== Homo sapiens Cyclic AMP-responsive element-binding protein 3-like protein 2 (CREB3L2) ==

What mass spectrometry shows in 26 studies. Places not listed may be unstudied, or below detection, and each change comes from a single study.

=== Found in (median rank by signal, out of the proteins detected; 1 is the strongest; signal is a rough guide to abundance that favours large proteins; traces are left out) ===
  urine — no. 710 of 2400 (2 studies, 310 to 1100)
  fibroblasts — no. 4000 of 7300 (1 study)
  fibroblasts (Homo sapiens with Murine respirovirus) — no. 4000 of 7300 (1 study)
  MDA-MB-468 cells — no. 5500 of 11000 (1 study)
  Huh7 cells — no. 5200 of 9500 (2 studies, 4600 to 5800)
  HepG2 cells — no. 4900 of 7700 (3 studies, 4500 to 5400)
  MD55A3 cells — no. 4900 of 7700 (1 study)
  HFFF-TERT fibroblasts (Homo sapiens with human cytomegalovirus) — no. 4800 of 7300 (1 study)
  IMR-90 cells — no. 5500 of 8800 (1 study)
  foreskin fibroblasts — no. 5600 of 8800 (1 study)
  embryonic stem cells — no. 6100 of 8900 (1 study)
  embryoid bodies — no. 6200 of 8900 (1 study)
  MDA-MB-231 cells — no. 6500 of 9400 (1 study)
  SK-MEL-28 cells — no. 7200 of 11000 (1 study)
  1321N1 cells — no. 7500 of 11000 (1 study)

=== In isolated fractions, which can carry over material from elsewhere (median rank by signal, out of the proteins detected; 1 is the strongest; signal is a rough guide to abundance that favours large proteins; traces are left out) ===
  HEK293T cells, microsomes — no. 510 of 6400 (1 study)

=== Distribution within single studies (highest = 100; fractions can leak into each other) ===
  HCC1569 cells 100, SK-BR-3 cells 85, HCC1954 cells 79, HCC1187 cells 77, down to LCC2 cells 51
  PEER cells 100, TANOUE cells 89, CCRF-SB cells 83, COG-LL-356h cells 80, down to Jurkat cells 33
  fractions of HEK293T cells: microsomes 100, REEP5-positive ER membrane vesicles 35, whole 18

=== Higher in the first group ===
  MG132 vs DMSO in complete medium, in human HEK293T cells: 4x (n=4)
  MG132 vs DMSO in cysteine-free medium, in human HEK293T cells: 2.3x (n=4)
  MG132 (from 2 h after infection) vs no MG132, in vaccinia virus infection at 12 h, in human HFFF-TERT fibroblasts: 3.2x (n=3)
  8 uM Bortezomib (4 h) vs untreated, proliferative cells, in human IMR90 lung fibroblasts: 4x (n=4)
  8 uM Bortezomib (4 h) vs untreated, senescent cells, in human IMR90 lung fibroblasts: 4.2x (n=4)
  day 4 of differentiation vs day 0 iPSCs, in human Ff-I01 iPSCs differentiated into hepatocyte-like cells in 2D culture: 1.7x (n=2)
  day 11 of differentiation vs day 0 iPSCs, in human Ff-I01 iPSCs differentiated into hepatocyte-like cells in 2D culture: 2.8x (n=3)
  day 13 of differentiation vs day 0 iPSCs, in human Ff-I01 iPSCs differentiated into hepatocyte-like cells in 2D culture: 3.7x (n=3)
  day 21 of differentiation vs day 0 iPSCs, in human Ff-I01 iPSCs differentiated into hepatocyte-like cells in 2D culture: 2.3x (n=3)
  acidic pH 6.4 vs pH 7.4, both in hypoxia, in human SW1222 colorectal cancer cells: 2.3x (n=3)

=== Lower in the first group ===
  acetaminophen vs DMSO vehicle, in human HepG2 hepatoma cells: 1.5x (n=3)
  vaccinia virus 6 h vs 18 h mock, in human HFFF-TERT fibroblasts: 2.2x (n=3)
  vaccinia virus 8 h vs 18 h mock, in human HFFF-TERT fibroblasts: 3.5x (n=3)
  vaccinia virus 12 h vs 18 h mock, in human HFFF-TERT fibroblasts: 4.2x (n=3)
  vaccinia virus 18 h vs 18 h mock, in human HFFF-TERT fibroblasts: 5.2x (n=3)
  vaccinia virus vs mock, both with AraC for 6 h, in human HFFF-TERT fibroblasts: 2.3x (n=3)
  IFN-γ (24 h) vs no IFN-γ, both with PTP4A1 siRNA, in human NCI-H1944 lung adenocarcinoma cells: 2x (n=3)
  aging vs control, in human WI-38 fibroblast cells: 1.8x

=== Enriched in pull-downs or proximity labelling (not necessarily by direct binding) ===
  GPER1-APEX2 proximity labelling vs APEX2-NES control, in streptavidin pull-downs of biotinylated proteins from human HEK293T cells transiently expressing APEX2 fusion proteins: 22x (n=3)
  GPER1-APEX2 with estradiol vs APEX2-NES control, in streptavidin pull-downs of biotinylated proteins from human HEK293T cells transiently expressing APEX2 fusion proteins: 14x (n=3)

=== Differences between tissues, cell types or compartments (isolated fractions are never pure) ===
  microsomes vs cell lysate, in human HEK293T cells expressing cleavable epitope-tagged REEP5: 5.3x higher (n=3)

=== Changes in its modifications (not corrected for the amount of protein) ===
  S191 phosphorylation (Q70SY1): 10% serum (10 min) vs untreated, in human cardiac myocytes (HCM) in culture: 1.8x higher (n=4)
  S191 phosphorylation (Q70SY1): Salmonella infection (30 min) vs uninfected, in human HCT116 cells: 2.6x lower (n=3)
  S191 phosphorylation (Q70SY1): Salmonella infection for 2 h vs 30 min, in human HCT116 cells: 2x higher (n=3)
  S234 phosphorylation (Q70SY1): 10% serum (10 min) vs untreated, in human cardiac myocytes (HCM) in culture: 12x lower (n=4)
  S234 phosphorylation (Q70SY1): 10% serum (10 min) vs untreated, in human DLD-1 cells: 1.7x lower (n=4)
  S234 phosphorylation (Q70SY1): 10% serum (10 min) vs untreated, in human ML-1 cells: 2.2x lower (n=4)
  S249 phosphorylation (Q70SY1): 10% serum (10 min) vs untreated, in human cardiac myocytes (HCM) in culture: 14x lower (n=4)
  S249 phosphorylation (Q70SY1): 10% serum (10 min) vs untreated, in human ML-1 cells: 4.2x lower (n=4)
  S249 phosphorylation (Q70SY1): vvDD-IL2 vaccinia virus infection vs mock, in human PANC-1 pancreatic carcinoma cells: 1.4x lower (n=4)